**PADG_04056 (14-3-3 family protein epsilon), Paracoccidioides brasiliensis**

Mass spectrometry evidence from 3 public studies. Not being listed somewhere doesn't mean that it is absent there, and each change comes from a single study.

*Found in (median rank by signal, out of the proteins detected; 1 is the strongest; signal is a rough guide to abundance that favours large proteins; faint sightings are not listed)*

- cultured cells: #82 of 1000 (2 studies, 63 to 100)
- yeast cells: #300 of 1200 (1 study)

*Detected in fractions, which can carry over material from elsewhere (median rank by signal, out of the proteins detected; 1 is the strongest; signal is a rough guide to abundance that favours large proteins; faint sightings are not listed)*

- cultured cells, extracellular vesicles: #90 of 660 (1 study)